# Bacteroides thetaiotaomicron BT_0135 – HipA_2 domain-containing protein

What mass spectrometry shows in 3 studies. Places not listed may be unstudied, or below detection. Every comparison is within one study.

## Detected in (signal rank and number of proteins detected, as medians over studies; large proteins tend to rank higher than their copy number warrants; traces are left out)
cultured cells (Bacteroides thetaiotaomicron with Agathobacter rectalis)  no. 860 of 2000 (1 study)
cultured cells  no. 970 of 2000 (1 study)

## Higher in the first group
Bacteroides thetaiotaomicron VPI-5482 cultures in minimal medium; egg-white protein vs glucose as sole carbon source: quantified only in Egg white (n=3)
Bacteroides thetaiotaomicron VPI-5482 cultures in minimal medium; mucin vs glucose as sole carbon source: quantified only in Mucin (n=3)
Bacteroides thetaiotaomicron VPI-5482 cultures in minimal medium; soy protein vs glucose as sole carbon source: quantified only in Soy protein (n=3)
whole cells of Bacteroides thetaiotaomicron VPI-5482; BT1221 (G6PDH) deletion vs wild type: 2× (n=6)
whole cells of Bacteroides thetaiotaomicron VPI-5482; rokA (glucokinase) deletion vs wild type: 2× (n=5)
whole cells of Bacteroides thetaiotaomicron VPI-5482; rokA deletion in ppGpp0 background vs ppGpp0 alone: 1.7× (n=6)